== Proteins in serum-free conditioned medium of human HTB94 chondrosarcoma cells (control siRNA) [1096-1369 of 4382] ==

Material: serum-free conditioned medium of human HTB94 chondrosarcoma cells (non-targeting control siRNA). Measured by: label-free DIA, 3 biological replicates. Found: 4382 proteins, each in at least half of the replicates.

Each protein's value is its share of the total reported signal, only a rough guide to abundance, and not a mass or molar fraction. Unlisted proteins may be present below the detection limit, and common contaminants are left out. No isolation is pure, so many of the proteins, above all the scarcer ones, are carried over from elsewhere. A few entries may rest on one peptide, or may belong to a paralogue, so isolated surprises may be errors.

1096. PGP, Glycerol-3-phosphate phosphatase: 110 ppm
1097. SH3BGRL, Adapter SH3BGRL: 110 ppm, annotated in: cytoplasm and cytosol
1098. PDGFC, Platelet-derived growth factor C: 110 ppm, annotated in: cytoplasm and cytosol
1099. APOE, Apolipoprotein E: 110 ppm, annotated in: secreted and extracellular space
1100. PPP1R7, Protein phosphatase 1 regulatory subunit 7: 110 ppm, annotated in: nucleus
1101. ERAP2, Endoplasmic reticulum aminopeptidase 2: 110 ppm, annotated in: endoplasmic reticulum
1102. MCTS1, Malignant T-cell-amplified sequence 1: 110 ppm, annotated in: cytoplasm
1103. PSMD1, 26S proteasome non-ATPase regulatory subunit 1: 110 ppm
1104. ACY1, Aminoacylase-1: 110 ppm, annotated in: cytoplasm
1105. PSMD4, 26S proteasome non-ATPase regulatory subunit 4: 110 ppm
1106. ALDH18A1, Delta-1-pyrroline-5-carboxylate synthase: 110 ppm, annotated in: mitochondrion
1107. PDIA4, Protein disulfide-isomerase A4: 110 ppm, annotated in: endoplasmic reticulum and melanosome
1108. SEPTIN9, Septin-9: 110 ppm, annotated in: cytoplasm and cytoskeleton
1109. VGF, Neurosecretory protein VGF: 110 ppm, annotated in: secreted and cytoplasmic vesicle
1110. WDR43, WD repeat-containing protein 43: 110 ppm, annotated in: nucleus and nucleolus
1111. ACADVL, Very long-chain specific acyl-CoA dehydrogenase, mitochondrial: 110 ppm, annotated in: mitochondrion
1112. QDPR, Dihydropteridine reductase: 110 ppm
1113. VAPB, Vesicle-associated membrane protein-associated protein B/C: 110 ppm, annotated in: endoplasmic reticulum
1114. PITPNA, Phosphatidylinositol transfer protein alpha isoform: 110 ppm, annotated in: cytoplasm and nucleus
1115. POLR2H, DNA-directed RNA polymerases I, II, and III subunit RPABC3: 110 ppm, annotated in: nucleus and nucleolus
1116. ARSA, Arylsulfatase A: 110 ppm, annotated in: endoplasmic reticulum and lysosome
1117. USO1, General vesicular transport factor p115: 110 ppm, annotated in: cytoplasm and cytosol
1118. CLN5, Bis(monoacylglycero)phosphate synthase CLN5: 110 ppm, annotated in: lysosome and membrane
1119. AP3B1, AP-3 complex subunit beta-1: 110 ppm, annotated in: cytoplasmic vesicle and clathrin-coated vesicle membrane
1120. SF3B1, Splicing factor 3B subunit 1: 110 ppm, annotated in: nucleus
1121. CZIB, CXXC motif containing zinc binding protein: 110 ppm
1122. ACOT13, Acyl-coenzyme A thioesterase 13: 110 ppm, annotated in: cytoplasm and cytosol
1123. LSM6, U6 snRNA-associated Sm-like protein LSm6: 110 ppm, annotated in: cytoplasm and nucleus
1124. EFTUD2, 116 kDa U5 small nuclear ribonucleoprotein component: 110 ppm, annotated in: nucleus
1125. TP53I3, Quinone oxidoreductase PIG3: 110 ppm
1126. PSMD14, 26S proteasome non-ATPase regulatory subunit 14: 110 ppm
1127. DDX19A, ATP-dependent RNA helicase DDX19A: 110 ppm, annotated in: cytoplasm and nucleus
1128. G3BP2, Ras GTPase-activating protein-binding protein 2: 110 ppm, annotated in: cytoplasm and stress granule
1129. INPP5F, Phosphatidylinositide phosphatase SAC2: 110 ppm, annotated in: membrane and clathrin-coated pit
1130. SF3A3, Splicing factor 3A subunit 3: 110 ppm, annotated in: nucleus
1131. RPS27, Small ribosomal subunit protein eS27: 110 ppm, annotated in: cytoplasm and nucleus
1132. TXN2, Thioredoxin, mitochondrial: 110 ppm, annotated in: mitochondrion
1133. TGFBR3, Transforming growth factor beta receptor type 3: 110 ppm, annotated in: cell membrane and secreted
1134. NDUFAB1, Acyl carrier protein, mitochondrial: 110 ppm, annotated in: mitochondrion
1135. FARSB, Phenylalanine--tRNA ligase beta subunit: 110 ppm, annotated in: cytoplasm
1136. SORD, Sorbitol dehydrogenase: 110 ppm, annotated in: mitochondrion and cell projection
1137. DDX42, ATP-dependent RNA helicase DDX42: 110 ppm, annotated in: cytoplasm and nucleus
1138. NADK2, NAD kinase 2, mitochondrial: 100 ppm, annotated in: mitochondrion
1139. ECH1, Delta(3,5)-Delta(2,4)-dienoyl-CoA isomerase, mitochondrial: 100 ppm, annotated in: mitochondrion and peroxisome
1140. CDK6, Cyclin-dependent kinase 6: 100 ppm, annotated in: cytoplasm and nucleus
1141. EIF2B1, Translation initiation factor eIF2B subunit alpha: 100 ppm, annotated in: cytoplasm and cytosol
1142. BSG, Basigin: 100 ppm, annotated in: melanosome and cell membrane
1143. ARL3, ADP-ribosylation factor-like protein 3: 100 ppm, annotated in: Golgi and cytoplasm
1144. CTTN, Src substrate cortactin: 100 ppm, annotated in: cytoplasm and cytoskeleton
1145. BCAT2, Branched-chain-amino-acid aminotransferase, mitochondrial: 100 ppm, annotated in: mitochondrion
1146. BZW1, eIF5-mimic protein 2: 100 ppm
1147. CHERP, Calcium homeostasis endoplasmic reticulum protein: 100 ppm, annotated in: cytoplasm and perinuclear region
1148. KPNA6, Importin subunit alpha-7: 100 ppm
1149. NUMA1, Nuclear mitotic apparatus protein 1: 100 ppm, annotated in: nucleus and nucleoplasm
1150. HYPK, Huntingtin-interacting protein K: 100 ppm, annotated in: nucleus and cytoplasm
1151. GLA, Alpha-galactosidase A: 100 ppm, annotated in: lysosome
1152. DCTN2, Dynactin subunit 2: 100 ppm, annotated in: cytoplasm and cytoskeleton
1153. DYNC1I2, Cytoplasmic dynein 1 intermediate chain 2: 100 ppm, annotated in: cytoplasm and cytoskeleton
1154. MET, Hepatocyte growth factor receptor: 100 ppm, annotated in: membrane and secreted
1155. PRKACA, cAMP-dependent protein kinase catalytic subunit alpha: 100 ppm, annotated in: cytoplasm and cell membrane
1156. EXOSC2, Exosome complex component RRP4: 100 ppm, annotated in: cytoplasm and nucleus
1157. AKR7A2, Aflatoxin B1 aldehyde reductase member 2: 100 ppm, annotated in: mitochondrion and Golgi
1158. VPS29, Vacuolar protein sorting-associated protein 29: 100 ppm, annotated in: cytoplasm and membrane
1159. KRT8, Keratin, type II cytoskeletal 8: 100 ppm, annotated in: cytoplasm and nucleus
1160. HAT1, Histone acetyltransferase type B catalytic subunit: 100 ppm, annotated in: nucleus and mitochondrion
1161. TUBA3C/TUBA3D, Tubulin alpha-3C chain: 100 ppm, annotated in: cytoplasm and cytoskeleton
1162. JPT2, Jupiter microtubule associated homolog 2: 100 ppm, annotated in: cytoplasm and nucleus
1163. PABPC4, Polyadenylate-binding protein 4: 100 ppm, annotated in: cytoplasm
1164. PDLIM5, PDZ and LIM domain protein 5: 100 ppm, annotated in: postsynaptic density and presynapse
1165. B3GAT3, Galactosylgalactosylxylosylprotein 3-beta-glucuronosyltransferase 3: 100 ppm, annotated in: Golgi
1166. SEPHS1, Selenide, water dikinase 1: 100 ppm, annotated in: cell membrane and nucleus
1167. SEC13, Protein SEC13 homolog: 100 ppm, annotated in: cytoplasmic vesicle and copii-coated vesicle membrane
1168. CCDC124, Coiled-coil domain-containing protein 124: 100 ppm, annotated in: cytoplasm and cytoskeleton
1169. NECTIN2, Nectin-2: 100 ppm, annotated in: cell membrane
1170. TCOF1, Treacle protein: 100 ppm, annotated in: nucleus and nucleolus
1171. ADPRS, ADP-ribosylhydrolase ARH3: 100 ppm, annotated in: nucleus and cytoplasm
1172. SARS1, Serine--tRNA ligase, cytoplasmic: 100 ppm, annotated in: cytoplasm and nucleus
1173. BCAP31, B-cell receptor-associated protein 31: 100 ppm, annotated in: endoplasmic reticulum
1174. ARHGAP1, Rho GTPase-activating protein 1: 100 ppm, annotated in: cytoplasm
1175. MTDH, Protein LYRIC: 100 ppm, annotated in: endoplasmic reticulum and nucleus
1176. TRIP10, Cdc42-interacting protein 4: 100 ppm, annotated in: cytoplasm and cytoskeleton
1177. ATP1B3, Sodium/potassium-transporting ATPase subunit beta-3: 100 ppm, annotated in: apical cell membrane and basolateral cell membrane
1178. PSMC5, 26S proteasome regulatory subunit 8: 100 ppm, annotated in: cytoplasm and nucleus
1179. TWSG1, Twisted gastrulation protein homolog 1: 100 ppm, annotated in: secreted
1180. TBCB, Tubulin-folding cofactor B: 100 ppm, annotated in: cytoplasm and cytoskeleton
1181. SIGLEC15, Sialic acid-binding Ig-like lectin 15: 100 ppm, annotated in: membrane
1182. RPE, Ribulose-phosphate 3-epimerase: 100 ppm
1183. DNAJB1, DnaJ homolog subfamily B member 1: 100 ppm, annotated in: cytoplasm and nucleus
1184. CTNNB1, Catenin beta-1: 100 ppm, annotated in: cytoplasm and nucleus
1185. ITGA3, Integrin alpha-3: 100 ppm, annotated in: cell membrane and cell projection
1186. RPS27L, Ribosomal protein eS27-like: 100 ppm
1187. PSMF1, Proteasome inhibitor PI31 subunit: 100 ppm, annotated in: cytoplasm and endoplasmic reticulum
1188. SWAP70, Switch-associated protein 70: 99 ppm, annotated in: cytoplasm and cell membrane
1189. EIF4A2, Eukaryotic initiation factor 4A-II: 99 ppm
1190. NHERF1, Na(+)/H(+) exchange regulatory cofactor NHE-RF1: 99 ppm, annotated in: cytoplasm and apical cell membrane
1191. KPNA3, Importin subunit alpha-4: 99 ppm, annotated in: cytoplasm and nucleus
1192. GFUS, GDP-L-fucose synthase: 99 ppm
1193. GRB2, Growth factor receptor-bound protein 2: 98 ppm, annotated in: nucleus and cytoplasm
1194. ETFA, Electron transfer flavoprotein subunit alpha, mitochondrial: 98 ppm, annotated in: mitochondrion
1195. PPP2R2A, Serine/threonine-protein phosphatase 2A 55 kDa regulatory subunit B alpha isoform: 98 ppm
1196. GYG1, Glycogenin-1: 98 ppm, annotated in: cytoplasm and nucleus
1197. KTN1, Kinectin: 98 ppm, annotated in: endoplasmic reticulum
1198. PSMD8, 26S proteasome non-ATPase regulatory subunit 8: 98 ppm
1199. FAHD2A, Oxaloacetate tautomerase FAHD2A, mitochondrial: 98 ppm, annotated in: mitochondrion
1200. C1R, Complement C1r subcomponent: 98 ppm, annotated in: secreted and cell surface
1201. CAPN1, Calpain-1 catalytic subunit: 98 ppm, annotated in: cytoplasm and cell membrane
1202. PPIH, Peptidyl-prolyl cis-trans isomerase H: 98 ppm, annotated in: nucleus and cytoplasm
1203. PLA2G15, Lysosomal phospholipase A and acyltransferase: 97 ppm, annotated in: lysosome and secreted
1204. GLUD1, Glutamate dehydrogenase 1, mitochondrial: 97 ppm, annotated in: mitochondrion and endoplasmic reticulum
1205. SLTM, SAFB-like transcription modulator: 97 ppm, annotated in: nucleus
1206. ZC3H15, Zinc finger CCCH domain-containing protein 15: 97 ppm, annotated in: cytoplasm and nucleus
1207. ZNRD2, Protein ZNRD2: 97 ppm, annotated in: cytoplasm
1208. RANBP3, Ran-binding protein 3: 96 ppm, annotated in: cytoplasm and nucleus
1209. NAE1, NEDD8-activating enzyme E1 regulatory subunit: 96 ppm, annotated in: cell membrane
1210. GMPR2, GMP reductase 2: 96 ppm
1211. BLVRB, Flavin reductase (NADPH): 96 ppm, annotated in: cytoplasm
1212. FKBP5, Peptidyl-prolyl cis-trans isomerase FKBP5: 96 ppm, annotated in: cytoplasm and nucleus
1213. PHF5A, PHD finger-like domain-containing protein 5A: 96 ppm, annotated in: nucleus
1214. MATN2, Matrilin-2: 96 ppm, annotated in: secreted
1215. MAPK3, Mitogen-activated protein kinase 3: 96 ppm, annotated in: cytoplasm and nucleus
1216. LANCL1, Glutathione S-transferase LANCL1: 96 ppm, annotated in: cytoplasm and cell membrane
1217. ATRN, Attractin: 95 ppm, annotated in: cell membrane and secreted
1218. CUL4B, Cullin-4B: 95 ppm, annotated in: cytoplasm and nucleus
1219. METRN, Meteorin: 95 ppm, annotated in: secreted
1220. APMAP, Adipocyte plasma membrane-associated protein: 95 ppm, annotated in: membrane
1221. MGAT2, Alpha-1,6-mannosyl-glycoprotein 2-beta-N-acetylglucosaminyltransferase: 95 ppm, annotated in: Golgi
1222. SF3B4, Splicing factor 3B subunit 4: 95 ppm, annotated in: nucleus
1223. LUC7L2, Putative RNA-binding protein Luc7-like 2: 95 ppm, annotated in: nucleus and nucleoplasm
1224. GNB2, Guanine nucleotide-binding protein G(I)/G(S)/G(T) subunit beta-2: 95 ppm, annotated in: cytoplasm and perinuclear region
1225. SRRT, Serrate RNA effector molecule homolog: 95 ppm, annotated in: nucleus and nucleoplasm
1226. ATXN10, Ataxin-10: 95 ppm, annotated in: cytoplasm and perinuclear region
1227. NT5C, 5'(3')-deoxyribonucleotidase, cytosolic type: 94 ppm, annotated in: cytoplasm
1228. PITHD1, PITH domain-containing protein 1: 94 ppm, annotated in: cytoplasm
1229. PRMT3, Protein arginine N-methyltransferase 3: 94 ppm, annotated in: cytoplasm and cytosol
1230. SH3GL1, Endophilin-A2: 94 ppm, annotated in: cytoplasm and early endosome membrane
1231. RPRD1B, Regulation of nuclear pre-mRNA domain-containing protein 1B: 94 ppm, annotated in: nucleus
1232. ERP29, Endoplasmic reticulum resident protein 29: 94 ppm, annotated in: endoplasmic reticulum and melanosome
1233. RTCB, RNA-splicing ligase RtcB homolog: 94 ppm, annotated in: nucleus and cytoplasm
1234. MAPK14, Mitogen-activated protein kinase 14: 94 ppm, annotated in: cytoplasm and nucleus
1235. SEZ6L2, Seizure 6-like protein 2: 94 ppm, annotated in: cell membrane and endoplasmic reticulum
1236. IARS2, Isoleucine--tRNA ligase, mitochondrial: 94 ppm, annotated in: mitochondrion
1237. FSTL3, Follistatin-related protein 3: 93 ppm, annotated in: secreted and nucleus
1238. SLC38A10, Solute carrier family 38 member 10: 93 ppm, annotated in: membrane
1239. CBX1, Chromobox protein homolog 1: 93 ppm, annotated in: nucleus
1240. UNC119B, Protein unc-119 homolog B: 93 ppm, annotated in: cell projection and cilium
1241. ZRANB2, Zinc finger Ran-binding domain-containing protein 2: 93 ppm, annotated in: nucleus
1242. ABHD14B, Putative protein-lysine deacylase ABHD14B: 93 ppm, annotated in: cytoplasm and nucleus
1243. MAD2L1, Mitotic spindle assembly checkpoint protein MAD2A: 93 ppm, annotated in: nucleus and chromosome
1244. ZNF207, BUB3-interacting and GLEBS motif-containing protein ZNF207: 93 ppm, annotated in: nucleus and chromosome
1245. TXNDC12, Thioredoxin domain-containing protein 12: 92 ppm, annotated in: endoplasmic reticulum
1246. COPS6, COP9 signalosome complex subunit 6: 92 ppm, annotated in: nucleus and cytoplasm
1247. PRRC1, Protein PRRC1: 92 ppm, annotated in: Golgi and cytoplasm
1248. DDX5, Probable ATP-dependent RNA helicase DDX5: 92 ppm, annotated in: nucleus and nucleolus
1249. UXS1, UDP-glucuronic acid decarboxylase 1: 91 ppm, annotated in: Golgi
1250. LONP1, Lon protease homolog, mitochondrial: 91 ppm, annotated in: mitochondrion
1251. MYOF, Myoferlin: 91 ppm, annotated in: cell membrane and nucleus
1252. PALLD, Palladin: 91 ppm, annotated in: cytoplasm and cytoskeleton
1253. RGS10, Regulator of G-protein signaling 10: 91 ppm, annotated in: cytoplasm and cytosol
1254. SDCBP, Syntenin-1: 90 ppm, annotated in: cell junction and focal adhesion
1255. CT47A1, Cancer/testis antigen 47A: 90 ppm
1256. PPIL3, Peptidyl-prolyl cis-trans isomerase-like 3: 90 ppm
1257. PSMD5, 26S proteasome non-ATPase regulatory subunit 5: 90 ppm
1258. HDAC2, Histone deacetylase 2: 90 ppm, annotated in: nucleus and cytoplasm
1259. NOP16, Nucleolar protein 16: 90 ppm, annotated in: nucleus and nucleolus
1260. CSTF1, Cleavage stimulation factor subunit 1: 90 ppm, annotated in: nucleus
1261. PPIE, Peptidyl-prolyl cis-trans isomerase E: 90 ppm, annotated in: nucleus
1262. MICA, MHC class I polypeptide-related sequence A: 90 ppm, annotated in: cell membrane and cytoplasm
1263. ENSA, Alpha-endosulfine: 89 ppm, annotated in: cytoplasm
1264. RCN3, Reticulocalbin-3: 89 ppm, annotated in: endoplasmic reticulum
1265. SDHA, Succinate dehydrogenase [ubiquinone] flavoprotein subunit, mitochondrial: 89 ppm, annotated in: mitochondrion
1266. KIF5B, Kinesin-1 heavy chain: 89 ppm, annotated in: cytoplasm and cytoskeleton
1267. EXOSC7, Exosome complex component RRP42: 89 ppm, annotated in: nucleus and nucleolus
1268. DBN1, Drebrin: 88 ppm, annotated in: cytoplasm and cell projection
1269. CA11, Carbonic anhydrase-related protein 11: 88 ppm, annotated in: secreted
1270. ACTR1A, Alpha-centractin: 88 ppm, annotated in: cytoplasm and cytoskeleton
1271. PPID, Peptidyl-prolyl cis-trans isomerase D: 88 ppm, annotated in: cytoplasm and nucleus
1272. ACO1, Cytoplasmic aconitate hydratase: 88 ppm, annotated in: cytoplasm and cytosol
1273. SUPT5H, Transcription elongation factor SPT5: 88 ppm, annotated in: nucleus
1274. PPP1R12A, Protein phosphatase 1 regulatory subunit 12A: 88 ppm, annotated in: cytoplasm and cytoskeleton
1275. ST3GAL1, CMP-N-acetylneuraminate-beta-galactosamide-alpha-2,3-sialyltransferase 1: 88 ppm, annotated in: Golgi and secreted
1276. HABP2, Factor VII-activating protease: 88 ppm, annotated in: secreted
1277. NT5E, 5'-nucleotidase: 88 ppm, annotated in: cell membrane
1278. WDR12, Ribosome biogenesis protein WDR12: 88 ppm, annotated in: nucleus and nucleolus
1279. EFNA5, Ephrin-A5: 87 ppm, annotated in: cell membrane and membrane
1280. NPLOC4, Nuclear protein localization protein 4 homolog: 87 ppm, annotated in: cytoplasm and cytosol
1281. TMOD3, Tropomodulin-3: 87 ppm, annotated in: cytoplasm and cytoskeleton
1282. GNE, Bifunctional UDP-N-acetylglucosamine 2-epimerase/N-acetylmannosamine kinase: 87 ppm, annotated in: cytoplasm and cytosol
1283. TCERG1, Transcription elongation regulator 1: 87 ppm, annotated in: nucleus
1284. GPHN, Gephyrin: 87 ppm, annotated in: postsynaptic cell membrane and cell membrane
1285. RAB6A, Ras-related protein Rab-6A: 87 ppm, annotated in: Golgi and cytoplasmic vesicle
1286. S100A4, Protein S100-A4: 87 ppm, annotated in: secreted and nucleus
1287. OAT, Ornithine aminotransferase, mitochondrial: 87 ppm, annotated in: mitochondrion
1288. GUSB, Beta-glucuronidase: 87 ppm, annotated in: lysosome
1289. CPSF3, Cleavage and polyadenylation specificity factor subunit 3: 87 ppm, annotated in: nucleus
1290. TTC1, Tetratricopeptide repeat protein 1: 86 ppm
1291. PSMD3, 26S proteasome non-ATPase regulatory subunit 3: 86 ppm
1292. PLAA, Phospholipase A-2-activating protein: 86 ppm, annotated in: nucleus and cytoplasm
1293. MVP, Major vault protein: 86 ppm, annotated in: cytoplasm and nucleus
1294. NCOA5, Nuclear receptor coactivator 5: 86 ppm, annotated in: nucleus
1295. PDGFRL, Platelet-derived growth factor receptor-like protein: 86 ppm, annotated in: secreted
1296. TMED4, Transmembrane emp24 domain-containing protein 4: 86 ppm, annotated in: endoplasmic reticulum
1297. ZPR1, Zinc finger protein ZPR1: 86 ppm, annotated in: nucleus and nucleolus
1298. PRKAR2A, cAMP-dependent protein kinase type II-alpha regulatory subunit: 86 ppm, annotated in: cytoplasm and cell membrane
1299. EHD2, EH domain-containing protein 2: 86 ppm, annotated in: cell membrane and membrane
1300. BABAM1, BRISC and BRCA1-A complex member 1: 85 ppm, annotated in: cytoplasm and nucleus
1301. NANS, N-acetylneuraminate-9-phosphate synthase: 85 ppm
1302. CCAR2, Cell cycle and apoptosis regulator protein 2: 85 ppm, annotated in: nucleus and cytoplasm
1303. PLAUR, Urokinase plasminogen activator surface receptor: 85 ppm, annotated in: cell membrane and cell projection
1304. CTNNA1, Catenin alpha-1: 85 ppm, annotated in: cytoplasm and cytoskeleton
1305. NT5DC1, 5'-nucleotidase domain-containing protein 1: 85 ppm
1306. HSPBP1, Hsp70-binding protein 1: 85 ppm
1307. GRSF1, G-rich sequence factor 1: 85 ppm, annotated in: mitochondrion and cytoplasm
1308. TNPO3, Transportin-3: 84 ppm, annotated in: nucleus and cytoplasm
1309. CASP6, Caspase-6: 84 ppm, annotated in: cytoplasm and nucleus
1310. MYDGF, Myeloid-derived growth factor: 84 ppm, annotated in: secreted and endoplasmic reticulum
1311. UBE2R2, Ubiquitin-conjugating enzyme E2 R2: 84 ppm
1312. LUC7L, Putative RNA-binding protein Luc7-like 1: 84 ppm
1313. NAA15, N-alpha-acetyltransferase 15, NatA auxiliary subunit: 84 ppm, annotated in: cytoplasm and nucleus
1314. BCAT1, Branched-chain-amino-acid aminotransferase, cytosolic: 83 ppm, annotated in: cytoplasm
1315. BAG3, BAG family molecular chaperone regulator 3: 83 ppm, annotated in: nucleus and cytoplasm
1316. GCN1, Stalled ribosome sensor GCN1: 83 ppm, annotated in: cytoplasm
1317. LCN2, Neutrophil gelatinase-associated lipocalin: 83 ppm, annotated in: secreted and cytoplasmic granule lumen
1318. ECPAS, Proteasome adapter and scaffold protein ECM29: 83 ppm, annotated in: endoplasmic reticulum and endosome
1319. ATP6V1G1, V-type proton ATPase subunit G 1: 83 ppm, annotated in: apical cell membrane
1320. PSMC6, 26S proteasome regulatory subunit 10B: 83 ppm, annotated in: cytoplasm and nucleus
1321. DIS3, Exosome complex exonuclease RRP44: 83 ppm, annotated in: cytoplasm and nucleus
1322. GSTM3, Glutathione S-transferase Mu 3: 83 ppm, annotated in: cytoplasm
1323. RTRAF, RNA transcription, translation and transport factor protein: 83 ppm, annotated in: nucleus and cytoplasm
1324. ABCE1, ATP-binding cassette sub-family E member 1: 82 ppm, annotated in: cytoplasm and mitochondrion
1325. CHST14, Carbohydrate sulfotransferase 14: 82 ppm, annotated in: Golgi
1326. TINAGL1, Tubulointerstitial nephritis antigen-like: 82 ppm, annotated in: secreted
1327. PSMG1, Proteasome assembly chaperone 1: 82 ppm, annotated in: cytoplasm and endoplasmic reticulum
1328. ADRM1, Proteasomal ubiquitin receptor ADRM1: 82 ppm, annotated in: cytoplasm and nucleus
1329. EML2, Echinoderm microtubule-associated protein-like 2: 82 ppm, annotated in: cytoplasm and cytoskeleton
1330. AIMP2, Aminoacyl tRNA synthase complex-interacting multifunctional protein 2: 82 ppm, annotated in: cytoplasm and cytosol
1331. PPP5C, Serine/threonine-protein phosphatase 5: 82 ppm, annotated in: nucleus and cytoplasm
1332. HEBP1, Heme-binding protein 1: 82 ppm, annotated in: cytoplasm
1333. PFDN4, Prefoldin subunit 4: 82 ppm, annotated in: nucleus and cytoplasm
1334. WBP2, WW domain-binding protein 2: 82 ppm, annotated in: cytoplasm and nucleus
1335. LAMA1, Laminin subunit alpha-1: 82 ppm, annotated in: secreted and extracellular space
1336. USP7, Ubiquitin carboxyl-terminal hydrolase 7: 82 ppm, annotated in: nucleus and cytoplasm
1337. UPP1, Uridine phosphorylase 1: 82 ppm
1338. CSTF3, Cleavage stimulation factor subunit 3: 82 ppm, annotated in: nucleus
1339. OSBP, Oxysterol-binding protein 1: 82 ppm, annotated in: cytoplasm and cytosol
1340. UBE2Z, Ubiquitin-conjugating enzyme E2 Z: 81 ppm, annotated in: cytoplasm and nucleus
1341. HNRNPUL1, Heterogeneous nuclear ribonucleoprotein U-like protein 1: 81 ppm, annotated in: nucleus
1342. NAGLU, Alpha-N-acetylglucosaminidase: 81 ppm, annotated in: lysosome
1343. GFPT1, Glutamine--fructose-6-phosphate aminotransferase [isomerizing] 1: 81 ppm
1344. PPP4C, Serine/threonine-protein phosphatase 4 catalytic subunit: 81 ppm, annotated in: cytoplasm and nucleus
1345. SGSM2, Small G protein signaling modulator 2: 81 ppm, annotated in: cytoplasm and melanosome
1346. FTSJ3, pre-rRNA 2'-O-ribose RNA methyltransferase FTSJ3: 81 ppm, annotated in: nucleus and nucleolus
1347. EXOSC8, Exosome complex component RRP43: 81 ppm, annotated in: cytoplasm and nucleus
1348. GLG1, Golgi apparatus protein 1: 81 ppm, annotated in: Golgi and cytoplasm
1349. GNAI2, Guanine nucleotide-binding protein G(i) subunit alpha-2: 81 ppm, annotated in: cytoplasm and cytoskeleton
1350. GLUL, Glutamine synthetase: 80 ppm, annotated in: cytoplasm and cytosol
1351. NFYB, Nuclear transcription factor Y subunit beta: 80 ppm, annotated in: nucleus
1352. PTPN11, Tyrosine-protein phosphatase non-receptor type 11: 80 ppm, annotated in: cytoplasm and nucleus
1353. DCBLD2, Discoidin, CUB and LCCL domain-containing protein 2: 80 ppm, annotated in: membrane
1354. TGOLN2, Trans-Golgi network integral membrane protein 2: 80 ppm, annotated in: cell membrane and Golgi
1355. ANOS1, Anosmin-1: 80 ppm, annotated in: cell membrane and secreted
1356. MAGEC2, Melanoma-associated antigen C2: 80 ppm, annotated in: cytoplasm and nucleus
1357. KRI1, Protein KRI1 homolog: 80 ppm
1358. RRP9, U3 small nucleolar RNA-interacting protein 2: 80 ppm, annotated in: nucleus and nucleolus
1359. ANKRD17, Ankyrin repeat domain-containing protein 17: 80 ppm, annotated in: cytoplasm and nucleus
1360. TXLNA, Alpha-taxilin: 80 ppm
1361. WDR82, WD repeat-containing protein 82: 79 ppm, annotated in: nucleus and chromosome
1362. LRRFIP1, Leucine-rich repeat flightless-interacting protein 1: 79 ppm, annotated in: nucleus and cytoplasm
1363. NIT1, Deaminated glutathione amidase: 79 ppm, annotated in: mitochondrion and cytoplasm
1364. GTF2F1, General transcription factor IIF subunit 1: 79 ppm, annotated in: nucleus
1365. MCM7, DNA replication licensing factor MCM7: 79 ppm, annotated in: nucleus and chromosome
1366. PRKDC, DNA-dependent protein kinase catalytic subunit: 79 ppm, annotated in: nucleus and nucleolus
1367. CIAO1, Probable cytosolic iron-sulfur protein assembly protein CIAO1: 79 ppm, annotated in: cytoplasm
1368. HLA-A, HLA class I histocompatibility antigen, A alpha chain: 79 ppm, annotated in: cell membrane and endoplasmic reticulum
1369. PURB, Transcriptional regulator protein Pur-beta: 79 ppm, annotated in: nucleus